== EPS8L1 – Epidermal growth factor receptor kinase substrate 8-like protein 1, Homo sapiens [Q8TE68] ==

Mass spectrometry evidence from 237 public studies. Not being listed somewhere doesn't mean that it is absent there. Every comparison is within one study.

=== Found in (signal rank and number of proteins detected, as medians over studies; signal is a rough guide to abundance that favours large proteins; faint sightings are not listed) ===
* RERF-LC-KJ cells — #280 of 3300 (1 study)
* bronchial epithelial cells (Homo sapiens with Severe acute respiratory syndrome-related coronavirus) — #450 of 5400 (1 study)
* bronchial epithelial cells (Homo sapiens with Severe acute respiratory syndrome coronavirus 2) — #460 of 5400 (1 study)
* organotypic epidermis — #730 of 6700 (1 study)
* cervix — #220 of 460 (1 study)
* esophagus — #530 of 2800 (6 studies, 240 to 1200)
* stratum corneum — #610 of 3500 (1 study)
* saliva (microbial community with Homo sapiens) — #360 of 1100 (1 study)
* urine — #530 of 2000 (3 studies, 220 to 1000)
* epidermis — #580 of 2100 (2 studies, 570 to 600)
* esophageal epithelium — #660 of 2500 (1 study)
* MCF7 and T47D cells — #1100 of 7400 (1 study)
* LS1034 cells — #1200 of 7900 (1 study)
* skin organoid epidermis — #1200 of 7100 (1 study)
* placenta barrier model — #1200 of 7000 (1 study)
* uterine fluid — #700 of 2400 (1 study)
* buccal epithelial cells — #300 of 440 (1 study)
* nasal epithelium ALI culture (Homo sapiens with Severe acute respiratory syndrome coronavirus 2) — #950 of 4300 (1 study)
* head and neck squamous cell carcinoma tumor — #1400 of 9200 (1 study)
* MDA-MB-468 cells — #1200 of 5600 (5 studies, 490 to 1900)
* jejunal enteroids — #1300 of 6700 (1 study)
* HT-29 cells — #1400 of 7100 (6 studies, 88 to 5100)
* epidermis of skin equivalent — #980 of 3700 (1 study)
* SK-BR-3 cells — #1300 of 5600 (3 studies, 860 to 2000)
* nasal epithelium ALI culture — #1100 of 4300 (1 study)
* ocular surface — #680 of 1600 (1 study)
* bronchial epithelial cells — #1200 of 4600 (2 studies, 640 to 1700)
* bile duct — #1300 of 4600 (1 study)
* NCI-H1568 cells — #1700 of 7200 (1 study)
* tear fluid and conjunctival cells — #660 of 1100 (1 study)
* ovarian tumor — #1700 of 7300 (3 studies, 1700 to 2900)
* pancreatic ductal adenocarcinoma xenograft (Homo sapiens with Mus musculus) — #1100 of 2800 (1 study)
* mammary xenograft tumor (Homo sapiens with Mus musculus) — #1900 of 8100 (1 study)
* low-grade serous ovarian carcinoma cell lines — #1500 of 5500 (1 study)
* breast tumor — #1500 of 4900 (3 studies, 1300 to 2100)
* placental villi (Homo sapiens with Zika virus) — #1200 of 3200 (1 study)
* metastatic pancreatic ductal adenocarcinoma tumor — #1800 of 7000 (1 study)
* T47D cells — #1500 of 4800 (7 studies, 460 to 2100)
* tear fluid — #1200 of 3000 (5 studies, 740 to 1500)
* intestinal organoid monolayers (Homo sapiens with microbial community) — #1800 of 6300 (1 study)
* honeycomb cyst airway — #1400 of 3500 (1 study)
* placental villi — #1300 of 3200 (1 study)
* nasal secretions — #870 of 1400 (1 study)
* RMG-1 cells — #1200 of 2500 (1 study)
* pancreatic cancer cell lines — #1400 of 3500 (1 study)
* HPAC cells — #1900 of 6100 (1 study)
* sputum — #1100 of 2200 (2 studies, 530 to 1700)
* ovarian carcinoma — #1600 of 4400 (1 study)
* Capan-2 cells — #1500 of 3600 (2 studies, 1400 to 1500)
* exocrine pancreas parenchyma — #1900 of 5900 (1 study)
* MDA-MB-415 cells — #1600 of 4000 (1 study)
* EGI-1 cells — #2000 of 5800 (1 study)
* bronchoalveolar lavage fluid — #1500 of 3300 (2 studies, 1200 to 1800)
* luminal progenitor cells — #2000 of 5800 (1 study)
* SNU-C5 cells (Homo sapiens with Escherichia coli) — #2500 of 9100 (1 study)
* SNU-C5 cells — #2400 of 8000 (1 study)
* gingival crevicular fluid (Homo sapiens with microbial community) — #1300 of 2500 (1 study)
* BT-549 cells — #1900 of 4800 (1 study)
* amniotic fluid cells — #1300 of 2200 (2 studies, 910 to 1700)
* MFM223 and MDA-MB-231 cells — #2300 of 6900 (1 study)
* pancreatic stroma — #1300 of 2000 (1 study)
* urothelial cells — #2400 of 7500 (1 study)
* urothelial cells (Homo sapiens with BK polyomavirus) — #2400 of 7500 (1 study)
* OE19 cells — #1600 of 3200 (1 study)
* small airway — #1500 of 2600 (1 study)
* patient-derived tumoroids — #2400 of 6600 (1 study)
* mammary epithelial and breast cancer cell lines — #1900 of 4300 (1 study)
* pancreatic duct-like organoids — #2100 of 5000 (2 studies)
* trophoblast stem cells — #2200 of 5200 (2 studies, 1000 to 3300)
* NIH:OVCAR-3 cells — #2100 of 4900 (1 study)
* epithelium overlying fibroblastic foci — #1600 of 2500 (1 study)
* HPAF-II cells — #1800 of 3400 (2 studies, 1000 to 2700)
* tumor — #2500 of 6200 (1 study)
* cultured breast cell line — #2700 of 6900 (1 study)
* SW48 cells — #1900 of 3400 (1 study)
* melanoma — #2700 of 7300 (1 study)
* pancreatic tumor epithelium — #1800 of 3200 (1 study)
* intestinal epithelial cell monolayers — #2400 of 5500 (1 study)
* KURAMOCHI cells — #2300 of 5100 (1 study)
* AGS cells — #2400 of 5300 (3 studies, 1900 to 2500)
* MCF-7 cells — #2600 of 6100 (22 studies, middle half 2000 to 3200)
* HaCaT cells (Homo sapiens with Human alphaherpesvirus 1) — #2800 of 6600 (1 study)
* CaOV3 cells — #2400 of 5000 (1 study)
* BT-20 cells — #2700 of 6000 (2 studies, 2500 to 2900)
* Calu-3 cells (Homo sapiens with Severe acute respiratory syndrome coronavirus 2) — #3000 of 7400 (3 studies, 1900 to 4000)
* skin — #2200 of 4200 (6 studies, 360 to 2800)
* HCC1937 cells — #2200 of 4100 (1 study)
* SW1990 cells — #2900 of 7000 (1 study)
* colorectal cancer organoids — #2800 of 6300 (2 studies, 1700 to 4000)
* urothelial tumoroids — #2200 of 3800 (1 study)
* pancreas — #2800 of 6300 (2 studies, 2700 to 3000)
* enteroids — #2900 of 6300 (1 study)
* HaCaT cells — #3000 of 6600 (5 studies, 840 to 4100)
* 22Rv1 cells — #2600 of 5100 (4 studies, 1000 to 3900)
* pancreatic tumor — #3300 of 8200 (2 studies, 1900 to 4800)
* BT-474 cells — #2800 of 5800 (4 studies, 1200 to 3500)
* OE33 cells — #2500 of 4600 (2 studies, 2200 to 2800)
* Ishikawa cells — #3100 of 6800 (1 study)
* OVCAR-3 cells — #3600 of 8700 (2 studies, 2700 to 4500)
* Caco-2 cells (Homo sapiens with Severe acute respiratory syndrome coronavirus 2) — #2800 of 5100 (4 studies, 1800 to 3200)
* BeWo b30 cells — #2500 of 4000 (1 study)
* H441 cells — #3500 of 7700 (2 studies, 3300 to 3700)
* stem cell-derived islets — #2700 of 4700 (1 study)
* MCF10A cells — #3200 of 6300 (5 studies, 960 to 3800)
* induced hepatocytes — #3100 of 5900 (1 study)
* transplanted colon organoids — #3300 of 6700 (1 study)
* kidney organoids — #2400 of 3500 (1 study)
* prostate cancer cells — #4100 of 9600 (1 study)
* Caco-2 cells — #2900 of 4900 (4 studies, 2500 to 3200)
* Calu-3 cells — #3600 of 7400 (2 studies, 3000 to 4300)
* SCaBER cells — #3100 of 5400 (1 study)
* OVSAHO cells — #3000 of 5000 (1 study)
* colon — #2900 of 4400 (3 studies, 2400 to 2900)
* oral squamous cell carcinoma — #2900 of 4600 (1 study)
* tonsil — #3100 of 5000 (1 study)
* lung — #4400 of 9800 (2 studies, 3700 to 5000)
* LS180 cells — #4600 of 11000 (1 study)
* kidney tubules — #3200 of 5000 (1 study)
* keratinocytes — #2900 of 4300 (1 study)
* high-grade glioma — #3100 of 4600 (1 study)
* colon organoids — #3400 of 5400 (2 studies, 2100 to 4800)
* gastric cancer cell lines — #4100 of 7500 (1 study)
* DLD-1 cells — #4500 of 8100 (2 studies, 4200 to 4800)
* N/TERT-1 keratinocytes — #4100 of 6900 (1 study)
* induced pluripotent stem cells — #4500 of 8000 (5 studies, 2200 to 5000)
* PANC-1 cells — #4400 of 7800 (1 study)
* kidney tubulointerstitium — #4100 of 6800 (1 study)
* prostate cancer organoids — #4200 of 7100 (1 study)
* VCaP cells — #4300 of 7100 (1 study)
* cerebral organoids — #4000 of 6100 (1 study)
* lung tumor — #4200 of 6800 (2 studies, 4000 to 4500)
* NCI-H292 cells — #4100 of 6000 (1 study)
* SW480 cells — #4600 of 7500 (4 studies, 3500 to 5600)
* kidney cortex — #4200 of 6200 (1 study)
* liver metastasis — #4600 of 7000 (1 study)
* choroid plexus organoids — #4300 of 6300 (1 study)
* embryoid bodies — #5400 of 9500 (1 study)
* cultured cancer cells — #5100 of 8300 (1 study)
* colon goblet cells — #4600 of 6800 (1 study)
* HCT116 cells — #4600 of 6700 (9 studies, middle half 4000 to 4900)
* A431 cells — #5200 of 7900 (1 study)
* colorectal tumor — #5900 of 10000 (1 study)
* SK-MEL-28 cells — #6400 of 11000 (1 study)
* 1321N1 cells — #6500 of 11000 (1 study)
* embryonic stem cells — #6000 of 8900 (1 study)

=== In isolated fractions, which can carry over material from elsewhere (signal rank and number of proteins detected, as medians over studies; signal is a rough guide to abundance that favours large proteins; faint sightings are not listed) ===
* nasal epithelial cells, mucus — #170 of 4000 (1 study)
* bronchial epithelial cells, mucus — #200 of 4000 (1 study)
* MCF10A cells, extracellular vesicles — #150 of 2100 (1 study)
* Capan-2 cells, culture medium — #84 of 560 (1 study)
* bronchial epithelial cells, apical secretome — #91 of 500 (1 study)
* amniotic fluid, extracellular vesicles — #250 of 3400 (3 studies, 190 to 940)
* urine, extracellular vesicles — #190 of 1000 (4 studies, 130 to 250)
* seminal plasma, extracellular vesicles — #640 of 2200 (1 study)
* LS1034 cells, culture medium — #1400 of 5700 (1 study)

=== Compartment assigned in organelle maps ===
* cytosol — NCI-H727 cells

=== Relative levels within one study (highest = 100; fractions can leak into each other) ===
* stomach cancer cell lines 100, breast cancer cell lines 99, prostate cancer cell lines 97, endometrium cancer cell lines 79, down to thyroid cancer cells 22
* RERF-LC-KJ cells 100, ABC-1 cells 4
* SK-BR-3 cells 100, HCC1937 cells 74, HCC70 cells 65, LCC2 cells 58, down to BT-549 cells 29
* T47D cells 100, HCC1419 cells 80, MCF7 cells 36, HCC38 cells 35, down to CAL-51 cells 19
* HT-29 cells 100, induced pluripotent stem cells 8, RKO cells 5
* SNU-182 cells 100, HuH-6 cells 91, Hep3B cells 39, HuH-1 cells 8
* MCF7 cells 100, A431 cells 37
* HPAC cells 100, SW1990 cells 45, Panc 10.05 cells 14, AsPC-1 cells 7, down to PANC-1 cells 3
* SNU-182 cells 100, Huh-6 cells 91, Hep3B cells 39, HuH-1 cells 8

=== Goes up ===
* extracellular vesicles isolated from human amniotic fluid | term vs second trimester gestation | 3.3x (n=6)
* primary normal human bronchial epithelial cells (NHBE) grown in culture | DZNep vs vehicle, mock-infected | 1.8x (n=6)
* primary normal human bronchial epithelial cells (NHBE) grown in culture | SARS-CoV infection vs mock, both vehicle-treated | 1.7x (n=6)
* human Calu-3 cells | SARS-CoV-2 infection (24 h) vs mock | 1.4x (n=3)
* differentiated epithelial cells of human colon organoids grown in vitro vs stem cells of human colon organoids grown in vitro | differentiated cells vs stem cells | 1.7x (n=3)
* embryoid bodies differentiated from human HS980 embryonic stem cells vs human HS980 embryonic stem cells | embryoid body differentiation vs undifferentiated stem cells | 1.7x (n=3)
* microdissected parenchymal regions of pancreas from pancreatic ductal adenocarcinoma patients | neoplastic parenchyma vs histologically healthy acinar parenchyma | 2.7x (n=9)
* human HCT116 colorectal cancer cells | BRG1 knockout after 8 months vs early time point | 1.7x (n=2)
* human HT29 colorectal cancer cells | PHD2 and GSTP1 double knockout vs control | 1.6x (n=3)
* induced hepatocytes differentiated from human iPSCs in culture vs human induced pluripotent stem cells | induced hepatocytes vs iPSCs, both control | quantified only in iHep control (n=5)
* human induced pluripotent stem cells 201B7 vs human dermal fibroblasts HDF1388 in culture | iPSC 201B7 vs parental dermal fibroblasts | 11x (n=3)
* human induced pluripotent stem cells differentiated into keratinocytes in culture | day 17 of differentiation vs day 0 | 5.8x (n=5)
* human KOLF2.1J iPSCs differentiated into neurons in culture | day 14 of neuronal differentiation vs undifferentiated iPSCs | 3x (n=5)
* human KOLF2.1J iPSCs differentiated into neurons in culture | day 21 of neuronal differentiation vs undifferentiated iPSCs | 2.6x (n=5)
* human Ff-I01 iPSCs differentiated into hepatocyte-like cells in 2D culture | day 4 of differentiation vs day 0 iPSCs | 1.6x (n=2)
* human Ff-I01 iPSCs differentiated into hepatocyte-like cells in 2D culture | day 17 of differentiation vs day 0 iPSCs | 1.7x (n=2)
* human Ff-I01 iPSCs differentiated into hepatocyte-like cells in 2D culture | day 21 of differentiation vs day 0 iPSCs | 3.1x (n=3)
* iPSC-derived kidney organoids at day 25 of differentiation | hypoxia (1% O2, 48 h) then 5-day normoxic recovery vs normoxia at day 25 | quantified only in d25 post-hypoxia (n=4)
* human LNCaP cells grown in charcoal-stripped serum medium | 10 nM R1881 vs ethanol vehicle | quantified only in R1881 (n=3)
* formalin-fixed paraffin-embedded pancreas tissue from people | pancreatic ductal adenocarcinoma vs normal | quantified only in ductal adenocarcinoma (n=9)
* pancreatic cells differentiated in vitro from human embryonic stem cell line HUES8 | day 59 duct-like organoids vs day 13 pancreatic progenitors | 2.7x (n=3)
* human SW1222 colorectal cancer cells | hypoxia vs normoxia, both at pH 6.4 | 1.8x (n=3)
* human SW1222 colorectal cancer cells | acidic pH 6.4 vs pH 7.4, both in hypoxia | 2.3x (n=3)
* human VCaP prostate cancer cells after 2 days in hormone-deprived medium | 1 nM R1881 for 28 h vs DMSO | 2x (n=3)

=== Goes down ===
* 10-week cortical organoids differentiated from human induced pluripotent stem cells vs human induced pluripotent stem cells (UCLiOO017-A-1 line) | cortical organoids (IDMA medium) vs undifferentiated iPSCs | quantified only in iPSC (n=3)
* cultured human cells | covalent PIN1 inhibitor CL41 vs DMSO | 1.3x (n=2)
* esophageal biopsies from people | active eosinophilic esophagitis vs controls without active disease | 2.3x (n=15)
* esophageal biopsies from humans | Barrett's esophagus vs normal esophagus | 5.3x (n=5)
* human HCC827 lung adenocarcinoma cells | gefitinib-resistant HCC827/GR vs parental HCC827 | quantified only in HCC827 parental (n=3)
* human HCT-116 colon cancer cells | CB039 (24 h) vs DMSO | 1.5x (n=4)
* human HCT116 cells | indisulam (24 h) vs DMSO | 2.6x (n=6)
* immature hepatocytes (day 16 of differentiation) derived from human embryonic stem cells | HNF4A DNA-binding domain deletion vs wild type, at day 16 | 2.5x (n=4)
* H9 human embryonic stem cells differentiating into induced neurons by NGN2 induction | day 1 vs day 0 of neuronal differentiation | 1.7x (n=2)
* H9 human embryonic stem cells differentiating into induced neurons by NGN2 induction | day 2 vs day 0 of neuronal differentiation | 3.8x (n=2)
* H9 human embryonic stem cells differentiating into induced neurons by NGN2 induction | day 4 vs day 0 of neuronal differentiation | 12x (n=2)
* H9 human embryonic stem cells differentiating into induced neurons by NGN2 induction | day 6 vs day 0 of neuronal differentiation | 10x (n=2); this study has 3 more such comparisons
* laser-microdissected inner epidermis (excluding stratum corneum) of human skin biopsies | lesional psoriasis skin vs healthy control skin | 1.8x (n=8)
* human iPSC-derived cardiomyocytes | day 60 vs day 5 of maturation, wild type | quantified only in WT day 5 (n=3)
* human induced pluripotent stem cells differentiated into keratinocytes in culture | passage 0 vs day 17 of differentiation | 2.8x (n=5)
* human LNCaP prostate cancer cells vs human RWPE-1 benign prostate epithelial cells | LNCaP prostate cancer cells vs benign RWPE-1 cells, both in MEM | quantified only in RWPE-1 MEM (n=3)
* early-stage non-small cell lung cancer tumours | squamous cell carcinoma vs adenocarcinoma | 1.3x (n=32)
* early-stage non-small cell lung cancer tumours | large cell neuroendocrine carcinoma vs adenocarcinoma | 2x (n=10)
* human MCF7 breast cancer cells | long-term estrogen-deprived (LTED) vs parental, both serum-starved and unstimulated | 2.1x (n=3)
* human MCF7 breast cancer cells | tamoxifen-resistant (TAMR) vs parental, both serum-starved and unstimulated | 2x (n=3)
* human MCF7 breast cancer cells | long-term estrogen-deprived (LTED) cells in their own estrogen-free medium vs parental cells in normal medium | 2.1x (n=3)
* human MCF7 breast cancer cells | tamoxifen-resistant (TAMR) cells with 4-hydroxytamoxifen vs parental cells in normal medium | 1.7x (n=3)
* human MCF7 breast cancer cells | long-term estrogen deprivation vs parental regular medium | 2x (n=3)
* human NCI-H1944 lung adenocarcinoma cells | IFN-γ (48 h) vs no IFN-γ, both with negative control siRNA | 1.5x (n=3)
* human NCI-H1944 lung adenocarcinoma cells | IFN-γ (48 h) vs no IFN-γ, both with PTP4A1 siRNA | 1.5x (n=3)
* human PC3 prostate cancer cells vs human RWPE-1 benign prostate epithelial cells | PC3 prostate cancer cells vs benign RWPE-1 cells, both in MEM | 1.6x (n=3)
* human RWPE-1 benign prostate epithelial cells | KSFM vs MEM culture medium in RWPE-1 cells | 2.5x (n=3)

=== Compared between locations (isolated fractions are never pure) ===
* Homo sapiens | cultured fibroblasts vs cultured keratinocytes | 3.2x higher (n=5)
* laser-capture microdissected formalin-fixed lung tissue from humans | epithelium overlying fibroblastic foci vs IPF alveoli | 2.1x higher (n=11)
* laser-microdissected epithelial cells from human fallopian tube lesions and high-grade serous carcinoma | FOXJ1-positive vs FOXJ1-negative epithelium | 1.5x lower (n=25)
* Homo sapiens | HT-29 cells vs iPSCs | 13x higher (n=3)
* Homo sapiens | KURAMOCHI vs OVSAHO cells | 1.6x higher (n=6)
* Homo sapiens | PC3 vs 22RV1 cells, both vehicle controls in full medium | 3.6x lower (n=2)
* Homo sapiens | RKO cells vs iPSCs | 1.4x lower (n=3)

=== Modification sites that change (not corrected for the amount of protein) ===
* S182 phosphorylation (Q8TE68): human HaCaT cells | 10% serum (10 min) vs untreated | 1.7x higher (n=4)
* S182 phosphorylation (Q8TE68): human pluripotent stem cells differentiating into cerebral organoids | 4 days vs 0 min of differentiation | 1.5x lower (n=4)
* S182 phosphorylation (Q8TE68): human pluripotent stem cells differentiating into cerebral organoids | 8 days vs 0 min of differentiation | 1.6x lower (n=4)
* S182 phosphorylation (Q8TE68): human SW837 colorectal cancer cells | MRTX1257 (24 h) vs DMSO | 1.3x higher (n=4)
* S182 phosphorylation (Q8TE68): human SW837 colorectal cancer cells | MRTX1257 (72 h) vs DMSO | 1.9x higher (n=4)
* S182 phosphorylation (Q8TE68): orthotopic xenograft tumours of human HPAF-II pancreatic cancer cells in NSG mice | ETC-159 (56 h) vs vehicle | 1.8x higher (n=5)
* S239 phosphorylation (Q8TE68): human SW837 colorectal cancer cells | MRTX1257 (72 h) vs DMSO | 1.5x higher (n=4)
* S545 phosphorylation (Q8TE68): human NCI-H358 lung cancer cells | MRTX1257 (24 h) vs DMSO | 1.3x higher (n=4)
* S549 phosphorylation (Q8TE68): orthotopic xenograft tumours of human HPAF-II pancreatic cancer cells in NSG mice | ETC-159 (56 h) vs vehicle | 2.4x higher (n=5)
* S552 phosphorylation (Q8TE68): human OVCAR5 ovarian cancer cells | cisplatin for 24 h vs untreated, V5-CT45 cells | 2.9x lower (n=4)
* S552 phosphorylation (Q8TE68): orthotopic xenograft tumours of human HPAF-II pancreatic cancer cells in NSG mice | ETC-159 (56 h) vs vehicle | 2.5x higher (n=5)
* S631 phosphorylation (Q8TE68): human OE19 oesophageal adenocarcinoma cells | lapatinib (24 h) vs DMSO | 2.3x lower (n=3)
* T187 phosphorylation (Q8TE68): human DLD-1 cells | 10% serum (10 min) vs untreated | 1.7x lower (n=4)
* T187 phosphorylation (Q8TE68): human NCI-H358 lung cancer cells | MRTX1257 (72 h) vs DMSO | 1.3x higher (n=4)
* T187 phosphorylation (Q8TE68): human HaCaT cells | 10% serum (10 min) vs untreated | 2.1x lower (n=4)
* T187 phosphorylation (Q8TE68): human MCF7 breast cancer cells | tamoxifen-resistant (TAMR) vs parental, both serum-starved and unstimulated | 4.2x lower (n=3)
* T187 phosphorylation (Q8TE68): human SW837 colorectal cancer cells | MRTX1257 (72 h) vs DMSO | 1.6x higher (n=4)
* T187 phosphorylation (Q8TE68): orthotopic xenograft tumours of human HPAF-II pancreatic cancer cells in NSG mice | ETC-159 (56 h) vs vehicle | 1.9x higher (n=5)
* T305 phosphorylation (Q8TE68): human HaCaT cells | 10% serum (10 min) vs untreated | 26x higher (n=4)
* T553 phosphorylation (Q8TE68): human DLD-1 cells | 10% serum (10 min) vs untreated | 90x lower (n=4)
* T553 phosphorylation (Q8TE68): human SW-480 colorectal adenocarcinoma cells | LB-100 (4 µM, 12 h) vs untreated | 1.6x higher (n=4)
* T553 phosphorylation (Q8TE68): human SW837 colorectal cancer cells | MRTX1257 (24 h) vs DMSO | 1.3x higher (n=4)
* T553 phosphorylation (Q8TE68): human SW837 colorectal cancer cells | MRTX1257 (72 h) vs DMSO | 1.8x higher (n=4)
* Y529 phosphotyrosine (Q8TE68): orthotopic xenograft tumours of human HPAF-II pancreatic cancer cells in NSG mice | ETC-159 (56 h) vs vehicle | 2.8x higher (n=5)